## CENPJ (Centromere protein J) in Homo sapiens [F6VUX8]

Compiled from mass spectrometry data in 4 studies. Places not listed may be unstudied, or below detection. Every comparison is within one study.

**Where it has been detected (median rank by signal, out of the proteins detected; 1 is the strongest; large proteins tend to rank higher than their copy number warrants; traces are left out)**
- K562 cells; #4200 of 8100 (1 study)
- NALM-6 cells; #4900 of 8100 (1 study)

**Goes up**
- auxin-induced UPF1 depletion (6 h) vs DMSO, in human HCT116 cells with auxin-inducible degron-tagged UPF1: 1.7× (n=4)
- auxin-induced UPF1 depletion (12 h) vs DMSO, in human HCT116 cells with auxin-inducible degron-tagged UPF1: 1.9× (n=3)
- auxin-induced UPF1 depletion (15 h) vs DMSO, in human HCT116 cells with auxin-inducible degron-tagged UPF1: 1.7× (n=5)
- auxin-induced UPF1 depletion (18 h) vs DMSO, in human HCT116 cells with auxin-inducible degron-tagged UPF1: 1.6× (n=5)
- auxin-induced UPF1 depletion (24 h) vs DMSO, in human HCT116 cells with auxin-inducible degron-tagged UPF1: 1.8× (n=4)

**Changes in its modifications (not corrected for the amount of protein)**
- S265 phosphorylation (F6VUX8): DYRK1A(WT)-SFB overexpression vs parental, in human RPE-1 retinal pigment epithelial cells: 1.6× lower (n=4)
- S265 phosphorylation (F6VUX8): kinase-dead DYRK1A(K188R)-SFB vs wild-type DYRK1A-SFB overexpression, in human RPE-1 retinal pigment epithelial cells: 1.4× higher (n=4)
- S759 phosphorylation (F6VUX8): 10 µM ALGERNON (72 h) vs untreated, in human U251 glioblastoma cells: 1.7× higher (n=4)